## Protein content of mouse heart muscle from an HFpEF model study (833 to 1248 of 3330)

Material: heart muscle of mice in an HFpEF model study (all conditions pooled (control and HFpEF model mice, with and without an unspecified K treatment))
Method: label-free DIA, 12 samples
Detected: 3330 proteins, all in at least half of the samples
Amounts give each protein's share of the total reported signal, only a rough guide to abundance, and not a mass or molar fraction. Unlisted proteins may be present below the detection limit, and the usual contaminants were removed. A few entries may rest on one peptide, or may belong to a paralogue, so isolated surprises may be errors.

rank,gene_name,protein_name,amount (ppm)
833,Dguok,"Deoxyguanosine kinase, mitochondrial",54
834,Tom1l2,TOM1-like protein 2,54
835,Cbr1,Carbonyl reductase [NADPH] 1,54
836,Cmpk1,UMP-CMP kinase,54
837,Tmx2,Thioredoxin-related transmembrane protein 2,54
838,Dynll2,"Dynein light chain 2, cytoplasmic",54
839,Mup18/Mup6/Mup11,Major urinary protein 18,53
840,Timm10,Mitochondrial import inner membrane translocase subunit Tim10,53
841,Hspg2,Basement membrane-specific heparan sulfate proteoglycan core protein,53
842,Eif4a2,Eukaryotic initiation factor 4A-II,53
843,Adk,Adenosine kinase,53
844,Lamtor5,Ragulator complex protein LAMTOR5,53
845,Tpm3-rs7,"Tropomyosin 3, related sequence 7",53
846,Ttn,Titin,53
847,Rars1,"Arginine--tRNA ligase, cytoplasmic",53
848,Pkia,cAMP-dependent protein kinase inhibitor alpha,53
849,Acad8,"Isobutyryl-CoA dehydrogenase, mitochondrial",53
850,Myl10,Myosin regulatory light chain 10,52
851,Mrrf,"Ribosome-recycling factor, mitochondrial",52
852,Psmb1,Proteasome subunit beta type-1,52
853,H2-Q10,"H-2 class I histocompatibility antigen, Q10 alpha chain",52
854,G3bp1,Ras GTPase-activating protein-binding protein 1,52
855,Dnajc19,Mitochondrial import inner membrane translocase subunit TIM14,52
856,Prep,Prolyl endopeptidase,52
857,Ipo5,Importin-5,52
858,Rnf114,E3 ubiquitin-protein ligase RNF114,52
859,Cnbp,CCHC-type zinc finger nucleic acid binding protein,52
860,Kif5b,Kinesin-1 heavy chain,51
861,Ssbp1,"Single-stranded DNA-binding protein, mitochondrial",51
862,Igkv10-96,Immunoglobulin kappa variable 10-96,51
863,Slirp,"SRA stem-loop-interacting RNA-binding protein, mitochondrial",51
864,Timm22,Mitochondrial import inner membrane translocase subunit Tim22,51
865,Smn1,Survival motor neuron protein,51
866,Prkar2a,cAMP-dependent protein kinase type II-alpha regulatory subunit,51
867,Them4,Acyl-coenzyme A thioesterase THEM4,51
868,Lamb1,Laminin subunit beta-1,51
869,Cndp2,Cytosolic non-specific dipeptidase,51
870,Mtfp1,Mitochondrial fission process protein 1,51
871,Atic,Bifunctional purine biosynthesis protein ATIC,50
872,Tmpo,"Lamina-associated polypeptide 2, isoforms alpha/zeta",50
873,Myot,Myotilin,50
874,Ezr,Ezrin,50
875,Nras,GTPase NRas,50
876,Lrg1,Leucine-rich HEV glycoprotein,50
877,Hnrnpu,Heterogeneous nuclear ribonucleoprotein U,50
878,Hk1,Hexokinase-1,50
879,Atp1b3,Sodium/potassium-transporting ATPase subunit beta-3,50
880,Snta1,Alpha-1-syntrophin,50
881,Mycbp,c-Myc-binding protein,50
882,Glul,Glutamine synthetase,50
883,Mrpl50,Large ribosomal subunit protein mL50,50
884,Rpn1,Dolichyl-diphosphooligosaccharide--protein glycosyltransferase subunit 1,50
885,Slc12a7,Solute carrier family 12 member 7,50
886,Ranbp1,Ran-specific GTPase-activating protein,49
887,Hnrnpa0,Heterogeneous nuclear ribonucleoprotein A0,49
888,Gja1,Gap junction alpha-1 protein,49
889,Arpp19,cAMP-regulated phosphoprotein 19,49
890,Hscb,Iron-sulfur cluster co-chaperone protein HscB,49
891,Mapre1,Microtubule-associated protein RP/EB family member 1,49
892,Vat1,Synaptic vesicle membrane protein VAT-1 homolog,48
893,Ran,GTP-binding nuclear protein Ran,48
894,Oxsm,"3-oxoacyl-[acyl-carrier-protein] synthase, mitochondrial",48
895,Paics,Bifunctional phosphoribosylaminoimidazole carboxylase/phosphoribosylaminoimidazole succinocarboxamide synthetase,48
896,Pafah1b1,Platelet-activating factor acetylhydrolase IB subunit beta,48
897,Rplp0,Large ribosomal subunit protein uL10,48
898,Igha,Immunoglobulin heavy constant alpha,48
899,Capzb,F-actin-capping protein subunit beta,48
900,Mtarc2,Mitochondrial amidoxime reducing component 2,48
901,Nadk2,"NAD kinase 2, mitochondrial",48
902,Pfdn2,Prefoldin subunit 2,48
903,Sh3kbp1,SH3 domain-containing kinase-binding protein 1,48
904,Htra2,"Serine protease HTRA2, mitochondrial",48
905,Cttn,Src substrate cortactin,48
906,Pabpc4,Polyadenylate-binding protein,48
907,Slc16a1,Monocarboxylate transporter 1,48
908,Mrps31,Small ribosomal subunit protein mS31,48
909,Sspn,Sarcospan,48
910,Set,Protein SET,48
911,Plin5,Perilipin-5,48
912,Rps2,Small ribosomal subunit protein uS5,48
913,Eif4g1,Eukaryotic translation initiation factor 4 gamma 1,47
914,Acp6,Lysophosphatidic acid phosphatase type 6,47
915,Msi2,RNA-binding protein Musashi homolog 2,47
916,Mrpl41,Large ribosomal subunit protein mL41,47
917,Dhodh,"Dihydroorotate dehydrogenase (quinone), mitochondrial",47
918,Coq5,"2-methoxy-6-polyprenyl-1,4-benzoquinol methylase, mitochondrial",47
919,Cdv3,Protein CDV3,47
920,Lmnb1,Lamin-B1,47
921,Hagh,"Hydroxyacylglutathione hydrolase, mitochondrial",47
922,Mbnl2/Mbnl1,Muscleblind-like protein 2,47
923,Hsd17b4,Peroxisomal multifunctional enzyme type 2,47
924,Rab2a,Ras-related protein Rab-2A,47
925,Nid1,Nidogen-1,47
926,Lcp1,Plastin-2,46
927,Cpox,"Oxygen-dependent coproporphyrinogen-III oxidase, mitochondrial",46
928,Syncrip,Heterogeneous nuclear ribonucleoprotein Q,46
929,Lamb2,Laminin subunit beta-2,46
930,Ppbp,Chemokine subfamily B Cys-X-Cys,46
931,Ddah2,Putative hydrolase DDAH2,46
932,Cfh,Complement factor H,46
933,Hp,Haptoglobin,46
934,Lamp1,Lysosome-associated membrane glycoprotein 1,46
935,Sh3bgrl,Adapter Sh3bgrl,46
936,Sgcg,Gamma-sarcoglycan,46
937,Acot9,"Acyl-coenzyme A thioesterase 9, mitochondrial",46
938,Camk2d,Calcium/calmodulin-dependent protein kinase type II subunit delta,46
939,Serpinf2,Alpha-2-antiplasmin,45
940,Rpl31,Large ribosomal subunit protein eL31,45
941,Ighg2c,Immunoglobulin heavy constant gamma 2C,45
942,Timm10b,Mitochondrial import inner membrane translocase subunit Tim10 B,45
943,Pitrm1,"Presequence protease, mitochondrial",45
944,Cox7a2l,"Cytochrome c oxidase subunit 7A2-like, mitochondrial",45
945,Rpl18,Large ribosomal subunit protein eL18,45
946,Fau,Ubiquitin-like FUBI-ribosomal protein eS30 fusion protein,45
947,Grsf1,G-rich sequence factor 1,45
948,Ncam1,Neural cell adhesion molecule 1,45
949,Gsn,Gelsolin,45
950,Igkc,Immunoglobulin kappa constant,45
951,Serpinb6,Serpin B6,45
952,Mien1,Migration and invasion enhancer 1,45
953,Uchl1,Ubiquitin carboxyl-terminal hydrolase isozyme L1,45
954,Adh1,Alcohol dehydrogenase 1,45
955,Pam16,Mitochondrial import inner membrane translocase subunit TIM16,44
956,Czib,CXXC motif containing zinc binding protein,44
957,Acot7,Cytosolic acyl coenzyme A thioester hydrolase,44
958,Cltc,Clathrin heavy chain 1,44
959,Hmgb3,High mobility group protein B3,44
960,Ciapin1,Anamorsin,44
961,Ppid,Peptidyl-prolyl cis-trans isomerase D,44
962,Atad3a,ATPase family AAA domain-containing protein 3A,44
963,Fgb,Fibrinogen beta chain,44
964,Arhgdib,Rho GDP-dissociation inhibitor 2,44
965,Ppp1ca,Serine/threonine-protein phosphatase PP1-alpha catalytic subunit,44
966,Cygb,Cytoglobin,44
967,Cst3,Cystatin-C,43
968,Dtd1,D-aminoacyl-tRNA deacylase 1,43
969,Mpc1,Mitochondrial pyruvate carrier 1,43
970,Fubp1,Far upstream element-binding protein 1,43
971,Srsf1,Serine/arginine-rich splicing factor 1,43
972,Dtna,Dystrobrevin alpha,43
973,Rps27l,Small ribosomal subunit protein eS27-like,43
974,Mrps9,Small ribosomal subunit protein uS9m,43
975,Pfdn1,Prefoldin subunit 1,43
976,Romo1,Reactive oxygen species modulator 1,43
977,Arpc3,Actin-related protein 2/3 complex subunit 3,43
978,Kpnb1,Importin subunit beta-1,43
979,Alad,Delta-aminolevulinic acid dehydratase,43
980,Dhrs11,Dehydrogenase/reductase SDR family member 11,43
981,Pyurf,"Protein preY, mitochondrial",43
982,Xdh,Xanthine dehydrogenase/oxidase,43
983,Lypla2,Acyl-protein thioesterase 2,43
984,Hnrnph1,Heterogeneous nuclear ribonucleoprotein H,43
985,Rpl17,Large ribosomal subunit protein uL22,43
986,Lin7c,Protein lin-7 homolog C,42
987,Sord,Sorbitol dehydrogenase,42
988,Mecr,"Enoyl-[acyl-carrier-protein] reductase, mitochondrial",42
989,Clta,Clathrin light chain A,42
990,Mrpl28,Large ribosomal subunit protein bL28m,42
991,Fbln5,Fibulin-5,42
992,Dap3,Small ribosomal subunit protein mS29,42
993,Sdr39u1,Epimerase family protein SDR39U1,42
994,Ubqln1,Ubiquilin-1,42
995,Pdxk,Pyridoxal kinase,42
996,Akr1a1,Aldo-keto reductase family 1 member A1,42
997,Uqcc2,Ubiquinol-cytochrome c reductase complex assembly factor 2,42
998,Ppm1b,Protein phosphatase 1B,42
999,Clic4,Chloride intracellular channel protein 4,42
1000,Timmdc1,"Complex I assembly factor TIMMDC1, mitochondrial",42
1001,Acy3,N-acyl-aromatic-L-amino acid amidohydrolase (carboxylate-forming),41
1002,Eng,Endoglin,41
1003,Qki,KH domain-containing RNA-binding protein QKI,41
1004,Ahsa1,Activator of 90 kDa heat shock protein ATPase homolog 1,41
1005,Snrpg,Small nuclear ribonucleoprotein G,41
1006,Ptpn11,Tyrosine-protein phosphatase non-receptor type 11,41
1007,Lman1,Protein ERGIC-53,41
1008,Timm9,Mitochondrial import inner membrane translocase subunit Tim9,41
1009,Mrps34,Small ribosomal subunit protein mS34,41
1010,Cd93,Complement component C1q receptor,41
1011,Serbp1,SERPINE1 mRNA-binding protein 1,41
1012,Nme3,Nucleoside diphosphate kinase 3,41
1013,Cbr4,3-oxoacyl-[acyl-carrier-protein] reductase,41
1014,Mtx1,Metaxin-1,41
1015,Phyh,"Phytanoyl-CoA dioxygenase, peroxisomal",41
1016,Crkl,Crk-like protein,41
1017,Rcsd1,CapZ-interacting protein,41
1018,Rpl24,Large ribosomal subunit protein eL24,41
1019,Ttc38,Tetratricopeptide repeat protein 38,41
1020,Taldo1,Transaldolase,41
1021,Mfn1,Mitofusin-1,41
1022,Zyx,Zyxin,41
1023,Pafah1b2,Platelet-activating factor acetylhydrolase IB subunit alpha2,41
1024,Lrpap1,Alpha-2-macroglobulin receptor-associated protein,41
1025,Ola1,Obg-like ATPase 1,40
1026,Txndc12,Thioredoxin domain-containing protein 12,40
1027,Sptbn1,"Spectrin beta chain, non-erythrocytic 1",40
1028,Eprs1,Bifunctional glutamate/proline--tRNA ligase,40
1029,Cluh,Clustered mitochondria protein homolog,40
1030,Eif4e,Eukaryotic translation initiation factor 4E,40
1031,Sars1,"Serine--tRNA ligase, cytoplasmic",40
1032,Agl,Glycogen debranching enzyme,40
1033,Psmc3,26S proteasome regulatory subunit 6A,40
1034,Armc1,Armadillo repeat-containing protein 1,40
1035,Snx2,Sorting nexin-2,40
1036,Snrpd3,Small nuclear ribonucleoprotein Sm D3,40
1037,Hrg,Histidine-rich glycoprotein,40
1038,Aldoart2,Fructose-bisphosphate aldolase,40
1039,Chchd6,MICOS complex subunit Mic25,39
1040,Denr,Density-regulated protein,39
1041,Ccdc90b,"Coiled-coil domain-containing protein 90B, mitochondrial",39
1042,Srsf4,Serine/arginine-rich splicing factor 4,39
1043,Rpl5,Large ribosomal subunit protein uL18,39
1044,Tkt,Transketolase,39
1045,Actr3,Actin-related protein 3,39
1046,Higd2a,HIG1 domain family member 2A,39
1047,Fgf1,Fibroblast growth factor 1,39
1048,Eif4b,Eukaryotic translation initiation factor 4B,39
1049,Cmbl,Carboxymethylenebutenolidase homolog,39
1050,Prob1,Proline rich basic protein 1,39
1051,Srsf2,Serine/arginine-rich splicing factor 2,39
1052,Psmc1,26S proteasome regulatory subunit 4,39
1053,Psmd1,26S proteasome non-ATPase regulatory subunit 1,39
1054,Grn,Progranulin,39
1055,Mrps23,Small ribosomal subunit protein mS23,39
1056,Pdap1,28 kDa heat- and acid-stable phosphoprotein,39
1057,Synpo2,Synaptopodin-2,38
1058,Ddx1,ATP-dependent RNA helicase DDX1,38
1059,Mrpl45,Large ribosomal subunit protein mL45,38
1060,Rps18,Small ribosomal subunit protein uS13,38
1061,Gm56451,"Predicted gene, 56451",38
1062,S100a11,Protein S100-A11,38
1063,Pnpt1,"Polyribonucleotide nucleotidyltransferase 1, mitochondrial",38
1064,Mgst1,Microsomal glutathione S-transferase 1,38
1065,Nit1,Deaminated glutathione amidase,38
1066,Trmt112,Multifunctional methyltransferase subunit TRM112-like protein,38
1067,Nup85,Nuclear pore complex protein Nup85,38
1068,Rap1a,Ras-related protein Rap-1A,38
1069,Mrpl17,Large ribosomal subunit protein bL17m,38
1070,Snap23,Synaptosomal-associated protein 23,38
1071,Nudc,Nuclear migration protein nudC,38
1072,Cisd3,"CDGSH iron-sulfur domain-containing protein 3, mitochondrial",37
1073,Nap1l1,Nucleosome assembly protein 1-like 1,37
1074,Pc,"Pyruvate carboxylase, mitochondrial",37
1075,Tmem160,Transmembrane protein 160,37
1076,Trim28,Transcription intermediary factor 1-beta,37
1077,Ly6a,Lymphocyte antigen 6A-2/6E-1,37
1078,Rpl10l/Rpl10,Large ribosomal subunit protein uL16-like,37
1079,Nubpl,Iron-sulfur cluster transfer protein NUBPL,37
1080,Psmc2,26S proteasome regulatory subunit 7,37
1081,Tom1,Target of Myb1 membrane trafficking protein,37
1082,Apoc3,Apolipoprotein C-III,37
1083,Acadsb,"Short/branched chain specific acyl-CoA dehydrogenase, mitochondrial",37
1084,Tbcb,Tubulin-folding cofactor B,37
1085,Aoc3,Amine oxidase [copper-containing] 3,37
1086,Skp1,S-phase kinase-associated protein 1,37
1087,Npc1,NPC intracellular cholesterol transporter 1,37
1088,Abhd14b,Putative protein-lysine deacylase ABHD14B,37
1089,Cd47,Leukocyte surface antigen CD47,36
1090,Prkcsh,Glucosidase 2 subunit beta,36
1091,Fth1,Ferritin heavy chain,36
1092,Flot2,Flotillin-2,36
1093,Sfpq,"Splicing factor, proline- and glutamine-rich",36
1094,Mcat,"Malonyl-CoA-acyl carrier protein transacylase, mitochondrial",36
1095,Apmap,Adipocyte plasma membrane-associated protein,36
1096,Myzap,Myocardial zonula adherens protein,36
1097,Cops4,COP9 signalosome complex subunit 4,36
1098,Ddx3y,ATP-dependent RNA helicase DDX3Y,36
1099,Akap12,A-kinase anchor protein 12,36
1100,Tha1,L-threonine aldolase,36
1101,Psmc6,26S proteasome regulatory subunit 10B,36
1102,Igbp1,Immunoglobulin-binding protein 1,36
1103,Itga1,Integrin alpha-1,36
1104,Gpx3,Glutathione peroxidase 3,36
1105,Lama2,Laminin subunit alpha-2,36
1106,Coa7,Cytochrome c oxidase assembly factor 7,36
1107,Lims1,LIM and senescent cell antigen-like-containing domain protein 1,36
1108,Npepl1,Probable aminopeptidase NPEPL1,35
1109,Pdk4,"[Pyruvate dehydrogenase (acetyl-transferring)] kinase isozyme 4, mitochondrial",35
1110,Vwa5a,von Willebrand factor A domain-containing protein 5A,35
1111,Pdp1,"[Pyruvate dehydrogenase [acetyl-transferring]]-phosphatase 1, mitochondrial",35
1112,Crk,Adapter molecule crk,35
1113,Gimap4,GTPase IMAP family member 4,35
1114,Gars1,Glycine--tRNA ligase,35
1115,Tln2,Talin-2,35
1116,Chmp4b,Charged multivesicular body protein 4b,35
1117,Pcbd2,Pterin-4-alpha-carbinolamine dehydratase 2,35
1118,Pa2g4,Proliferation-associated protein 2G4,35
1119,Cast,Calpastatin,35
1120,Itih4,"Inter alpha-trypsin inhibitor, heavy chain 4",35
1121,Erp29,Endoplasmic reticulum resident protein 29,35
1122,RTRAF,"RNA transcription, translation and transport factor protein",35
1123,Rpl38,Large ribosomal subunit protein eL38,34
1124,Drap1,Dr1-associated corepressor,34
1125,Dsg2,Desmoglein-2,34
1126,Marcks,Myristoylated alanine-rich C-kinase substrate,34
1127,Eml2,Echinoderm microtubule-associated protein-like 2,34
1128,Dynlt3,Dynein light chain Tctex-type 3,34
1129,Prelp,Prolargin,34
1130,Ppp1r7,Protein phosphatase 1 regulatory subunit 7,34
1131,Tst,Thiosulfate sulfurtransferase,34
1132,Caprin1,Caprin-1,34
1133,Mrpl43,Large ribosomal subunit protein mL43,34
1134,Ilk,Scaffold protein ILK,34
1135,Pmm2,Phosphomannomutase 2,34
1136,Mrpl38,Large ribosomal subunit protein mL38,34
1137,Aak1,AP2-associated protein kinase 1,34
1138,Rab1b,Ras-related protein Rab-1B,34
1139,Pdia4,Protein disulfide-isomerase A4,34
1140,Rtcb,RNA-splicing ligase RtcB homolog,34
1141,Pgp,Glycerol-3-phosphate phosphatase,34
1142,Lasp1,LIM and SH3 domain protein 1,34
1143,Arhgef12,Rho guanine nucleotide exchange factor 12,34
1144,Mtdh,Protein LYRIC,34
1145,Gpsm1,G-protein-signaling modulator 1,34
1146,Rpl19,Large ribosomal subunit protein eL19,34
1147,Trdn,Triadin,34
1148,Mob4,MOB-like protein phocein,34
1149,Guk1,Guanylate kinase,34
1150,Tpm3,Tropomyosin alpha-3 chain,34
1151,Nptn,Neuroplastin,34
1152,Lztfl1,Leucine zipper transcription factor-like protein 1,34
1153,Gfer,FAD-linked sulfhydryl oxidase ALR,34
1154,Diablo,Diablo IAP-binding mitochondrial protein,33
1155,Ube2k,Ubiquitin-conjugating enzyme E2 K,33
1156,Cald1,Caldesmon 1,33
1157,Lnpk,Endoplasmic reticulum junction formation protein lunapark,33
1158,Speg,Striated muscle-specific serine/threonine-protein kinase,33
1159,Clic1,Chloride intracellular channel protein 1,33
1160,Fsd2,Fibronectin type III and SPRY domain-containing protein 2,33
1161,Acad11,Acyl-CoA dehydrogenase family member 11,33
1162,Icam2,Intercellular adhesion molecule 2,33
1163,Atpaf1,ATP synthase mitochondrial F1 complex assembly factor 1,33
1164,Scarb2,Lysosome membrane protein 2,33
1165,Ckap4,Cytoskeleton-associated protein 4,33
1166,Septin2,Septin-2,33
1167,Ldhd,"Probable D-lactate dehydrogenase, mitochondrial",33
1168,Plin2,Perilipin-2,33
1169,Sf1,Splicing factor 1,33
1170,Oxsr1,Serine/threonine-protein kinase OSR1,33
1171,Ablim1,Actin-binding LIM protein 1,33
1172,Supv3l1,"ATP-dependent RNA helicase SUPV3L1, mitochondrial",33
1173,Psma4,Proteasome subunit alpha type-4,33
1174,Ahnak2,AHNAK nucleoprotein 2,32
1175,Nhlrc2,NHL repeat-containing protein 2,32
1176,Pfdn6,Prefoldin subunit 6,32
1177,Inppl1,"Phosphatidylinositol 3,4,5-trisphosphate 5-phosphatase 2",32
1178,Mrpl24,Large ribosomal subunit protein uL24m,32
1179,Cnn1,Calponin-1,32
1180,Lmod2,Leiomodin-2,32
1181,Hnrnpa1,Heterogeneous nuclear ribonucleoprotein A1,32
1182,Matr3,Matrin-3,32
1183,Klhl41,Kelch-like protein 41,32
1184,Cbx3,Chromobox protein homolog 3,32
1185,Scrn2,Secernin-2,32
1186,Erp44,Endoplasmic reticulum resident protein 44,32
1187,Oplah,5-oxoprolinase,32
1188,Tomm20,Mitochondrial import receptor subunit TOM20 homolog,32
1189,Aspn,Asporin,32
1190,Cyp2d22,Cytochrome P450,32
1191,Lamtor1,Ragulator complex protein LAMTOR1,31
1192,Gart,Trifunctional purine biosynthetic protein adenosine-3,31
1193,Gpd2,"Glycerol-3-phosphate dehydrogenase, mitochondrial",31
1194,Micos10,MICOS complex subunit Mic10,31
1195,Cap1,Adenylyl cyclase-associated protein 1,31
1196,Ensa,Alpha-endosulfine,31
1197,Hnrnpa3,Heterogeneous nuclear ribonucleoprotein A3,31
1198,Atp6v1g1,V-type proton ATPase subunit G 1,31
1199,Eloc,Elongin-C,31
1200,Mrps7,Small ribosomal subunit protein uS7m,31
1201,Pcp4l1,Purkinje cell protein 4-like protein 1,31
1202,Lamp2,Lysosome-associated membrane glycoprotein 2,31
1203,Nedd4,E3 ubiquitin-protein ligase NEDD4,31
1204,Maob,Amine oxidase [flavin-containing] B,31
1205,Thbs1,Thrombospondin-1,31
1206,Mrpl23,Large ribosomal subunit protein uL23m,31
1207,Lclat1,Lysocardiolipin acyltransferase 1,31
1208,Mrps30,Large ribosomal subunit protein mL65,31
1209,Aars1,"Alanine--tRNA ligase, cytoplasmic",31
1210,Msrb3,"Methionine-R-sulfoxide reductase B3, mitochondrial",31
1211,Eif2s2,Eukaryotic translation initiation factor 2 subunit 2,31
1212,Psmd6,26S proteasome non-ATPase regulatory subunit 6,31
1213,Pdk1,"[Pyruvate dehydrogenase (acetyl-transferring)] kinase isozyme 1, mitochondrial",31
1214,Aldh7a1,Alpha-aminoadipic semialdehyde dehydrogenase,31
1215,Blmh,Bleomycin hydrolase,31
1216,Nenf,Neudesin,31
1217,Afm,Afamin,31
1218,Agk,"Acylglycerol kinase, mitochondrial",30
1219,Bax,Apoptosis regulator BAX,30
1220,Flnb,Filamin-B,30
1221,Map7d1,MAP7 domain-containing protein 1,30
1222,Gnai2,Guanine nucleotide-binding protein G(i) subunit alpha-2,30
1223,Mrps18b,Small ribosomal subunit protein mS40,30
1224,Mrpl53,Large ribosomal subunit protein mL53,30
1225,Dync1i2,Cytoplasmic dynein 1 intermediate chain 2,30
1226,Gadd45gip1,Large ribosomal subunit protein mL64,30
1227,Tfg,TFG protein,30
1228,Mcam,Cell surface glycoprotein MUC18,30
1229,Mylk,"Myosin light chain kinase, smooth muscle",30
1230,Mtap,S-methyl-5'-thioadenosine phosphorylase,30
1231,Tppp3,Tubulin polymerization-promoting protein family member 3,30
1232,Scamp3,Secretory carrier-associated membrane protein 3,30
1233,Ktn1,Kinectin,30
1234,Plaa,Phospholipase A-2-activating protein,30
1235,Sco1,"Protein SCO1 homolog, mitochondrial",30
1236,Dnaja4,DnaJ homolog subfamily A member 4,29
1237,S100a6,Protein S100-A6,29
1238,Rps13,Small ribosomal subunit protein uS15,29
1239,Ube2b,Ubiquitin-conjugating enzyme E2 B,29
1240,Hint3,Adenosine 5'-monophosphoramidase HINT3,29
1241,Trip10,Cdc42-interacting protein 4,29
1242,Lrrc59,Leucine-rich repeat-containing protein 59,29
1243,Acin1,Apoptotic chromatin condensation inducer in the nucleus,29
1244,Ppp2r2a,Serine/threonine-protein phosphatase 2A 55 kDa regulatory subunit B alpha isoform,29
1245,Capg,Macrophage-capping protein,29
1246,Khsrp,Far upstream element-binding protein 2,29
1247,Lsm3,U6 snRNA-associated Sm-like protein LSm3,29
1248,Actl6a,Actin-like protein 6A,29